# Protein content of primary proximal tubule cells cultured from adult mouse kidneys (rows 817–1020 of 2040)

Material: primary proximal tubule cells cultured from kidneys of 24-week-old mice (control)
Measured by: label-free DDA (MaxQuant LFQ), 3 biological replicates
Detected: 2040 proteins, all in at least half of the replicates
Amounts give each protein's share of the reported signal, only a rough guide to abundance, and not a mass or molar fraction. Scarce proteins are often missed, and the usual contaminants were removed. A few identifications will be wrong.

| Rank | Gene | Accession | Name | Share (%) | Found in |
| --- | --- | --- | --- | --- | --- |
| 817 | Rsu1 | Q01730 | Ras suppressor protein 1 | 0.017 | 3/3 |
| 818 | Eps8l2 | Q99K30 | Epidermal growth factor receptor kinase substrate 8-like protein 2 | 0.017 | 3/3 |
| 819 | Nudcd2 | Q9CQ48 | NudC domain-containing protein 2 | 0.016 | 3/3 |
| 820 | Coq9 | Q8K1Z0 | Ubiquinone biosynthesis protein COQ9, mitochondrial | 0.016 | 3/3 |
| 821 | Got2 | P05202 | Aspartate aminotransferase, mitochondrial | 0.016 | 3/3 |
| 822 | Dynll1 | P63168 | Dynein light chain 1, cytoplasmic | 0.016 | 3/3 |
| 823 | Lzic | Q8K3C3 | Protein LZIC | 0.016 | 3/3 |
| 824 | Rwdd1 | Q9CQK7 | RWD domain-containing protein 1 | 0.016 | 3/3 |
| 825 | Mtdh | Q80WJ7 | Protein LYRIC | 0.016 | 3/3 |
| 826 | Wbp2 | P97765 | WW domain-binding protein 2 | 0.016 | 3/3 |
| 827 | Psma3 | O70435 | Proteasome subunit alpha type-3 | 0.016 | 3/3 |
| 828 | Pard6b | Q9JK83 | Partitioning defective 6 homolog beta | 0.016 | 3/3 |
| 829 | Mrfap1 | Q9CQL7 | MORF4 family-associated protein 1 | 0.016 | 3/3 |
| 830 | Cltrn | Q9ESG4 | Collectrin | 0.016 | 3/3 |
| 831 | Cox6c | Q9CPQ1 | Cytochrome c oxidase subunit 6C | 0.016 | 3/3 |
| 832 | Atg3 | Q9CPX6 | Ubiquitin-like-conjugating enzyme ATG3 | 0.016 | 3/3 |
| 833 | Cct3 | P80318 | T-complex protein 1 subunit gamma | 0.016 | 3/3 |
| 834 | Pex14 | Q9R0A0 | Peroxisomal membrane protein PEX14 | 0.016 | 3/3 |
| 835 | Pax8 | Q00288 | Paired box protein Pax-8 | 0.016 | 3/3 |
| 836 | Pcyt1a | P49586 | Choline-phosphate cytidylyltransferase A | 0.016 | 3/3 |
| 837 | Zfand6 | Q9DCH6 | AN1-type zinc finger protein 6 | 0.016 | 3/3 |
| 838 | Rpl29 | P47915 | Large ribosomal subunit protein eL29 | 0.016 | 3/3 |
| 839 | Gadd45gip1 | Q9CR59 | Large ribosomal subunit protein mL64 | 0.016 | 3/3 |
| 840 | Golm1 | Q91XA2 | Golgi membrane protein 1 | 0.016 | 3/3 |
| 841 | Pdhx | Q8BKZ9 | Pyruvate dehydrogenase protein X component, mitochondrial | 0.016 | 3/3 |
| 842 | Ubl4a | P21126 | Ubiquitin-like protein 4A | 0.016 | 3/3 |
| 843 | Ndufs3 | Q9DCT2 | NADH dehydrogenase [ubiquinone] iron-sulfur protein 3, mitochondrial | 0.016 | 3/3 |
| 844 | Dcps | Q9DAR7 | m7GpppX diphosphatase | 0.016 | 3/3 |
| 845 | Wars1 | P32921 | Tryptophan--tRNA ligase, cytoplasmic | 0.016 | 3/3 |
| 846 | Arpin | Q9D0A3 | Arpin | 0.016 | 3/3 |
| 847 | Mrpl58 | Q8R035 | Large ribosomal subunit protein mL62 | 0.016 | 3/3 |
| 848 | Mcrip1 | Q3UGS4 | Mapk-regulated corepressor-interacting protein 1 | 0.016 | 3/3 |
| 849 | Clpp | O88696 | ATP-dependent Clp protease proteolytic subunit, mitochondrial | 0.016 | 3/3 |
| 850 | Eef1g | Q9D8N0 | Elongation factor 1-gamma | 0.016 | 3/3 |
| 851 | Enpp5 | Q9EQG7 | Ectonucleotide pyrophosphatase/phosphodiesterase family member 5 | 0.016 | 3/3 |
| 852 | Pa2g4 | P50580 | Proliferation-associated protein 2G4 | 0.016 | 3/3 |
| 853 | Gpi | P06745 | Glucose-6-phosphate isomerase | 0.015 | 3/3 |
| 854 | Lactb2 | Q99KR3 | Endoribonuclease LACTB2 | 0.015 | 3/3 |
| 855 | Lgmn | O89017 | Legumain | 0.015 | 3/3 |
| 856 | Pspc1 | Q8R326 | Paraspeckle component 1 | 0.015 | 3/3 |
| 857 | Atic | Q9CWJ9 | Bifunctional purine biosynthesis protein ATIC | 0.015 | 3/3 |
| 858 | Alpl | P09242 | Alkaline phosphatase, tissue-nonspecific isozyme | 0.015 | 3/3 |
| 859 | Phf5a | P83870 | PHD finger-like domain-containing protein 5A | 0.015 | 3/3 |
| 860 | Usp14 | Q9JMA1 | Ubiquitin carboxyl-terminal hydrolase 14 | 0.015 | 3/3 |
| 861 | Aprt | P08030 | Adenine phosphoribosyltransferase | 0.015 | 3/3 |
| 862 | Lims1 | Q99JW4 | LIM and senescent cell antigen-like-containing domain protein 1 | 0.015 | 3/3 |
| 863 | Anxa7 | Q07076 | Annexin A7 | 0.015 | 3/3 |
| 864 | Tnks1bp1 | P58871 | 182 kDa tankyrase-1-binding protein | 0.015 | 3/3 |
| 865 | Igbp1 | Q61249 | Immunoglobulin-binding protein 1 | 0.015 | 3/3 |
| 866 | Tinagl1 | Q99JR5 | Tubulointerstitial nephritis antigen-like | 0.015 | 3/3 |
| 867 | Uqcrc2 | Q9DB77 | Cytochrome b-c1 complex subunit 2, mitochondrial | 0.015 | 3/3 |
| 868 | Nans | Q99J77 | N-acetylneuraminate-9-phosphate synthase | 0.015 | 3/3 |
| 869 | Ola1 | Q9CZ30 | Obg-like ATPase 1 | 0.015 | 3/3 |
| 870 | Septin11 | Q8C1B7 | Septin-11 | 0.015 | 3/3 |
| 871 | Uqcrfs1 | Q9CR68 | Cytochrome b-c1 complex subunit Rieske, mitochondrial | 0.015 | 3/3 |
| 872 | Ppm1g | Q61074 | Protein phosphatase 1G | 0.015 | 3/3 |
| 873 | Memo1 | Q91VH6 | Protein MEMO1 | 0.015 | 3/3 |
| 874 | Ctnnd1 | P30999 | Catenin delta-1 | 0.015 | 3/3 |
| 875 | Rtcb | Q99LF4 | RNA-splicing ligase RtcB homolog | 0.015 | 3/3 |
| 876 | Cobll1 | Q3UMF0 | Cordon-bleu protein-like 1 | 0.015 | 3/3 |
| 877 | Pter | Q60866 | N-acetyltaurine hydrolase | 0.015 | 3/3 |
| 878 | Lrrfip2 | Q91WK0 | Leucine-rich repeat flightless-interacting protein 2 | 0.015 | 3/3 |
| 879 | Crkl | P47941 | Crk-like protein | 0.015 | 3/3 |
| 880 | Rpl23 | P62830 | Large ribosomal subunit protein uL14 | 0.015 | 3/3 |
| 881 | Icam1 | P13597 | Intercellular adhesion molecule 1 | 0.015 | 3/3 |
| 882 | Rnf181 | Q9CY62 | E3 ubiquitin-protein ligase RNF181 | 0.015 | 3/3 |
| 883 | Cap1 | P40124 | Adenylyl cyclase-associated protein 1 | 0.015 | 3/3 |
| 884 | Ndufa5 | Q9CPP6 | NADH dehydrogenase [ubiquinone] 1 alpha subcomplex subunit 5 | 0.015 | 3/3 |
| 885 | Stub1 | Q9WUD1 | E3 ubiquitin-protein ligase CHIP | 0.015 | 3/3 |
| 886 | Fdps | Q920E5 | Farnesyl pyrophosphate synthase | 0.015 | 3/3 |
| 887 | Srm | Q64674 | Spermidine synthase | 0.015 | 3/3 |
| 888 | Phactr4 | Q501J7 | Phosphatase and actin regulator 4 | 0.015 | 3/3 |
| 889 | Ilk | O55222 | Scaffold protein ILK | 0.015 | 3/3 |
| 890 | Serpinb6 | Q60854 | Serpin B6 | 0.015 | 3/3 |
| 891 | Kif5b | Q61768 | Kinesin-1 heavy chain | 0.014 | 3/3 |
| 892 | Ogdh | Q60597 | 2-oxoglutarate dehydrogenase complex component E1 | 0.014 | 3/3 |
| 893 | Znf207 | Q9JMD0 | BUB3-interacting and GLEBS motif-containing protein ZNF207 | 0.014 | 3/3 |
| 894 | Psmd11 | Q8BG32 | 26S proteasome non-ATPase regulatory subunit 11 | 0.014 | 3/3 |
| 895 | Pcnp | Q6P8I4 | PEST proteolytic signal-containing nuclear protein | 0.014 | 3/3 |
| 896 | Tln1 | P26039 | Talin-1 | 0.014 | 3/3 |
| 897 | Iscu | Q9D7P6 | Iron-sulfur cluster assembly enzyme ISCU | 0.014 | 3/3 |
| 898 | Son | Q9QX47 | Protein SON | 0.014 | 2/3 |
| 899 | Plxnb2 | B2RXS4 | Plexin-B2 | 0.014 | 3/3 |
| 900 | Cavin1 | O54724 | Caveolae-associated protein 1 | 0.014 | 3/3 |
| 901 | Blvrb | Q923D2 | Flavin reductase (NADPH) | 0.014 | 3/3 |
| 902 | Czib | Q8BHG2 | CXXC motif containing zinc binding protein | 0.014 | 3/3 |
| 903 | Krt19 | P19001 | Keratin, type I cytoskeletal 19 | 0.014 | 3/3 |
| 904 | Rcn1 | Q05186 | Reticulocalbin-1 | 0.014 | 3/3 |
| 905 | Ddx17 | Q501J6 | Probable ATP-dependent RNA helicase DDX17 | 0.014 | 3/3 |
| 906 | Irf2bpl | Q8K3X4 | Probable E3 ubiquitin-protein ligase IRF2BPL | 0.014 | 3/3 |
| 907 | Anxa6 | P14824 | Annexin A6 | 0.014 | 3/3 |
| 908 | Hnrnpm | Q9D0E1 | Heterogeneous nuclear ribonucleoprotein M | 0.014 | 3/3 |
| 909 | Pin4 | Q9CWW6 | Peptidyl-prolyl cis-trans isomerase NIMA-interacting 4 | 0.014 | 3/3 |
| 910 | Hnrnph2 | P70333 | Heterogeneous nuclear ribonucleoprotein H2 | 0.014 | 3/3 |
| 911 | Snrpg | P62309 | Small nuclear ribonucleoprotein G | 0.014 | 2/3 |
| 912 | Nup50 | Q9JIH2 | Nuclear pore complex protein Nup50 | 0.014 | 3/3 |
| 913 | Ppil1 | Q9D0W5 | Peptidyl-prolyl cis-trans isomerase-like 1 | 0.014 | 3/3 |
| 914 | Rpl5 | P47962 | Large ribosomal subunit protein uL18 | 0.014 | 3/3 |
| 915 | Mbnl1 | Q9JKP5 | Muscleblind-like protein 1 | 0.014 | 3/3 |
| 916 | Ctbp2 | P56546 | C-terminal-binding protein 2 | 0.014 | 3/3 |
| 917 | Rab11fip5 | Q8R361 | Rab11 family-interacting protein 5 | 0.014 | 3/3 |
| 918 | Psmb7 | P70195 | Proteasome subunit beta type-7 | 0.014 | 3/3 |
| 919 | Gls | D3Z7P3 | Glutaminase kidney isoform, mitochondrial | 0.014 | 3/3 |
| 920 | Bphl | Q8R164 | Serine hydrolase BPHL | 0.014 | 3/3 |
| 921 | Ablim1 | Q8K4G5 | Actin-binding LIM protein 1 | 0.014 | 3/3 |
| 922 | Vti1b | O88384 | Vesicle transport through interaction with t-SNAREs homolog 1B | 0.014 | 3/3 |
| 923 | Emd | O08579 | Emerin | 0.014 | 3/3 |
| 924 | Snrpd2 | P62317 | Small nuclear ribonucleoprotein Sm D2 | 0.014 | 3/3 |
| 925 | Rps29 | P62274 | Small ribosomal subunit protein uS14 | 0.014 | 3/3 |
| 926 | Impdh2 | P24547 | Inosine-5'-monophosphate dehydrogenase 2 | 0.014 | 3/3 |
| 927 | Prkab1 | Q9R078 | 5'-AMP-activated protein kinase subunit beta-1 | 0.014 | 3/3 |
| 928 | Arpc5l | Q9D898 | Actin-related protein 2/3 complex subunit 5-like protein | 0.014 | 3/3 |
| 929 | Anpep | P97449 | Aminopeptidase N | 0.014 | 2/3 |
| 930 | Cisd1 | Q91WS0 | CDGSH iron-sulfur domain-containing protein 1 | 0.014 | 3/3 |
| 931 | Metap1 | Q8BP48 | Methionine aminopeptidase 1 | 0.013 | 3/3 |
| 932 | Uprt | B1AVZ0 | Uracil phosphoribosyltransferase homolog | 0.013 | 3/3 |
| 933 | Lrrc47 | Q505F5 | Leucine-rich repeat-containing protein 47 | 0.013 | 3/3 |
| 934 | Rab9a | Q9R0M6 | Ras-related protein Rab-9A | 0.013 | 3/3 |
| 935 | Commd3 | Q63829 | COMM domain-containing protein 3 | 0.013 | 3/3 |
| 936 | Cox17 | P56394 | Cytochrome c oxidase copper chaperone | 0.013 | 3/3 |
| 937 | Il1rn | P25085 | Interleukin-1 receptor antagonist protein | 0.013 | 3/3 |
| 938 | Fhl2 | O70433 | Four and a half LIM domains protein 2 | 0.013 | 3/3 |
| 939 | Bcas2 | Q9D287 | Pre-mRNA-splicing factor SPF27 | 0.013 | 3/3 |
| 940 | Cwc15 | Q9JHS9 | Spliceosome-associated protein CWC15 homolog | 0.013 | 3/3 |
| 941 | Trip10 | Q8CJ53 | Cdc42-interacting protein 4 | 0.013 | 3/3 |
| 942 | Napg | Q9CWZ7 | Gamma-soluble NSF attachment protein | 0.013 | 3/3 |
| 943 | Rac1/Rac3/Rac2 | P63001 | Ras-related C3 botulinum toxin substrate 1 | 0.013 | 3/3 |
| 944 | Chmp1a | Q921W0 | Charged multivesicular body protein 1a | 0.013 | 3/3 |
| 945 | Psip1 | Q99JF8 | PC4 and SFRS1-interacting protein | 0.013 | 3/3 |
| 946 | Pdcd6ip | Q9WU78 | Programmed cell death 6-interacting protein | 0.013 | 3/3 |
| 947 | Rab6a/Rab6b | P35279 | Ras-related protein Rab-6A | 0.013 | 3/3 |
| 948 | Smtn | Q921U8 | Smoothelin | 0.013 | 3/3 |
| 949 | Abi1 | Q8CBW3 | Abl interactor 1 | 0.013 | 3/3 |
| 950 | Ccdc43 | Q9CR29 | Coiled-coil domain-containing protein 43 | 0.013 | 3/3 |
| 951 | Suclg1 | Q9WUM5 | Succinate--CoA ligase [ADP/GDP-forming] subunit alpha, mitochondrial | 0.013 | 3/3 |
| 952 | Cgn | P59242 | Cingulin | 0.013 | 3/3 |
| 953 | Psma1 | Q9R1P4 | Proteasome subunit alpha type-1 | 0.013 | 3/3 |
| 954 | Rpl10a | P53026 | Large ribosomal subunit protein uL1 | 0.013 | 3/3 |
| 955 | Fhl3 | Q9R059 | Four and a half LIM domains protein 3 | 0.013 | 3/3 |
| 956 | Hyi | Q8R1F5 | Putative hydroxypyruvate isomerase | 0.013 | 3/3 |
| 957 | Acsm1 | Q91VA0 | Acyl-coenzyme A synthetase ACSM1, mitochondrial | 0.013 | 2/3 |
| 958 | Ppp1r18 | Q8BQ30 | Phostensin | 0.013 | 3/3 |
| 959 | Denr | Q9CQJ6 | Density-regulated protein | 0.013 | 3/3 |
| 960 | Cope | O89079 | Coatomer subunit epsilon | 0.013 | 3/3 |
| 961 | Psmc2 | P46471 | 26S proteasome regulatory subunit 7 | 0.013 | 3/3 |
| 962 | Fip1l1 | Q9D824 | Pre-mRNA 3'-end-processing factor FIP1 | 0.013 | 3/3 |
| 963 | Ifi30 | Q9ESY9 | Gamma-interferon-inducible lysosomal thiol reductase | 0.013 | 2/3 |
| 964 | Q9CRC3 | Q9CRC3 | UPF0235 protein C15orf40 homolog | 0.013 | 3/3 |
| 965 | Mrpl50 | Q8VDT9 | Large ribosomal subunit protein mL50 | 0.013 | 3/3 |
| 966 | Eif3i | Q9QZD9 | Eukaryotic translation initiation factor 3 subunit I | 0.013 | 3/3 |
| 967 | Psmd2 | Q8VDM4 | 26S proteasome non-ATPase regulatory subunit 2 | 0.013 | 3/3 |
| 968 | Rpl22l1 | Q9D7S7 | Ribosomal protein eL22-like 1 | 0.013 | 3/3 |
| 969 | Mrpl40 | Q9Z2Q5 | Large ribosomal subunit protein mL40 | 0.013 | 3/3 |
| 970 | Acads | Q07417 | Short-chain specific acyl-CoA dehydrogenase, mitochondrial | 0.013 | 3/3 |
| 971 | Dync1i2 | O88487 | Cytoplasmic dynein 1 intermediate chain 2 | 0.013 | 3/3 |
| 972 | Pqbp1 | Q91VJ5 | Polyglutamine-binding protein 1 | 0.013 | 3/3 |
| 973 | Sdc4 | O35988 | Syndecan-4 | 0.013 | 3/3 |
| 974 | Pitpna | P53810 | Phosphatidylinositol transfer protein alpha isoform | 0.013 | 3/3 |
| 975 | Dnajc5 | P60904 | DnaJ homolog subfamily C member 5 | 0.013 | 3/3 |
| 976 | Isy1 | Q69ZQ2 | Pre-mRNA-splicing factor ISY1 homolog | 0.013 | 3/3 |
| 977 | Mthfd2 | P18155 | Bifunctional methylenetetrahydrofolate dehydrogenase/cyclohydrolase, mitochondrial | 0.013 | 3/3 |
| 978 | Rpl19 | P84099 | Large ribosomal subunit protein eL19 | 0.013 | 3/3 |
| 979 | Sephs1 | Q8BH69 | Selenide, water dikinase 1 | 0.013 | 3/3 |
| 980 | Rpl4 | Q9D8E6 | Large ribosomal subunit protein uL4 | 0.013 | 3/3 |
| 981 | Nubp1 | Q9R060 | Cytosolic Fe-S cluster assembly factor NUBP1 | 0.012 | 3/3 |
| 982 | Sult1c2 | Q9D939 | Sulfotransferase 1C2 | 0.012 | 3/3 |
| 983 | Cyb5r3 | Q9DCN2 | NADH-cytochrome b5 reductase 3 | 0.012 | 3/3 |
| 984 | Pdcd10 | Q8VE70 | Programmed cell death protein 10 | 0.012 | 3/3 |
| 985 | Rps8 | P62242 | Small ribosomal subunit protein eS8 | 0.012 | 3/3 |
| 986 | Pgd | Q9DCD0 | 6-phosphogluconate dehydrogenase, decarboxylating | 0.012 | 3/3 |
| 987 | Tjp1 | P39447 | Tight junction protein 1 | 0.012 | 3/3 |
| 988 | Cttnbp2nl | Q99LJ0 | CTTNBP2 N-terminal-like protein | 0.012 | 3/3 |
| 989 | Pgrmc2 | Q80UU9 | Membrane-associated progesterone receptor component 2 | 0.012 | 3/3 |
| 990 | Qki | Q9QYS9 | KH domain-containing RNA-binding protein QKI | 0.012 | 3/3 |
| 991 | Mfge8 | P21956 | Lactadherin | 0.012 | 3/3 |
| 992 | Chp1 | P61022 | Calcineurin B homologous protein 1 | 0.012 | 3/3 |
| 993 | Des | P31001 | Desmin | 0.012 | 3/3 |
| 994 | Ruvbl1 | P60122 | RuvB-like 1 | 0.012 | 3/3 |
| 995 | Metap2 | O08663 | Methionine aminopeptidase 2 | 0.012 | 3/3 |
| 996 | Ech1 | O35459 | Delta(3,5)-Delta(2,4)-dienoyl-CoA isomerase, mitochondrial | 0.012 | 3/3 |
| 997 | Sptbn1 | Q62261 | Spectrin beta chain, non-erythrocytic 1 | 0.012 | 3/3 |
| 998 | Tpr | F6ZDS4 | Nucleoprotein TPR | 0.012 | 3/3 |
| 999 | Ciao2b | Q9D187 | Cytosolic iron-sulfur assembly component 2B | 0.012 | 3/3 |
| 1000 | Get3 | O54984 | ATPase GET3 | 0.012 | 3/3 |
| 1001 | Timm8b | P62077 | Mitochondrial import inner membrane translocase subunit Tim8 B | 0.012 | 2/3 |
| 1002 | Rps6 | P62754 | Small ribosomal subunit protein eS6 | 0.012 | 3/3 |
| 1003 | Psmb2 | Q9R1P3 | Proteasome subunit beta type-2 | 0.012 | 3/3 |
| 1004 | Chchd2 | Q9D1L0 | Coiled-coil-helix-coiled-coil-helix domain-containing protein 2 | 0.012 | 3/3 |
| 1005 | Arsb | P50429 | Arylsulfatase B | 0.012 | 3/3 |
| 1006 | Prkar1a | Q9DBC7 | cAMP-dependent protein kinase type I-alpha regulatory subunit | 0.012 | 3/3 |
| 1007 | Oxsr1 | Q6P9R2 | Serine/threonine-protein kinase OSR1 | 0.012 | 3/3 |
| 1008 | Hmga2 | P52927 | High mobility group protein HMGI-C | 0.012 | 3/3 |
| 1009 | Ppp3r1 | Q63810 | Calcineurin subunit B type 1 | 0.012 | 3/3 |
| 1010 | Creb1/Atf1 | Q01147 | Cyclic AMP-responsive element-binding protein 1 | 0.012 | 3/3 |
| 1011 | Ndufa10 | Q99LC3 | NADH dehydrogenase [ubiquinone] 1 alpha subcomplex subunit 10, mitochondrial | 0.012 | 3/3 |
| 1012 | Wasf2 | Q8BH43 | Actin-binding protein WASF2 | 0.012 | 3/3 |
| 1013 | Ndufb3 | Q9CQZ6 | NADH dehydrogenase [ubiquinone] 1 beta subcomplex subunit 3 | 0.012 | 3/3 |
| 1014 | Tjp2 | Q9Z0U1 | Tight junction protein 2 | 0.012 | 3/3 |
| 1015 | Pgpep1 | Q9ESW8 | Pyroglutamyl-peptidase 1 | 0.012 | 2/3 |
| 1016 | Gnai2/Gnai1 | P08752 | Guanine nucleotide-binding protein G(i) subunit alpha-2 | 0.012 | 3/3 |
| 1017 | Pdzk1 | Q9JIL4 | Na(+)/H(+) exchange regulatory cofactor NHE-RF3 | 0.012 | 3/3 |
| 1018 | Ttc1 | Q91Z38 | Tetratricopeptide repeat protein 1 | 0.012 | 3/3 |
| 1019 | Zc3h15 | Q3TIV5 | Zinc finger CCCH domain-containing protein 15 | 0.012 | 3/3 |
| 1020 | Vps4b | P46467 | Vacuolar protein sorting-associated protein 4B | 0.012 | 3/3 |